Citrate synthase (prpC), Pseudomonas putida [Q88KF5]

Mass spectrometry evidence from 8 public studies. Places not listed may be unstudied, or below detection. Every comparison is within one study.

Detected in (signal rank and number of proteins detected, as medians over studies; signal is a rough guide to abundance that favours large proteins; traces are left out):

- cultured cells: rank 400 of 2100 (8 studies, middle half 250 to 430)

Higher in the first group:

- acetate vs glucose as sole carbon source, in rhamnolipid-producing Pseudomonas putida JAG1 (KT2440 derivative) cells grown in M9 mineral medium: 1.7x (n=5)

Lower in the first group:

- CRISPRi PP_0368+PP_0437 vs control strain, in Pseudomonas putida KT2440 CRISPRi strains engineered for isoprenol production: 1.6x (n=3)
- CRISPRi PP_0368+PP_0751+PP_0812+PP_0815 vs control strain, in Pseudomonas putida KT2440 CRISPRi strains engineered for isoprenol production: 2.3x (n=3)
- CRISPRi PP_0368+PP_0751+PP_4189 vs control strain, in Pseudomonas putida KT2440 CRISPRi strains engineered for isoprenol production: 2x (n=3)
- CRISPRi PP_0368+PP_0812+PP_0813+PP_0815 vs control strain, in Pseudomonas putida KT2440 CRISPRi strains engineered for isoprenol production: 2.9x (n=3); this study has 8 more such comparisons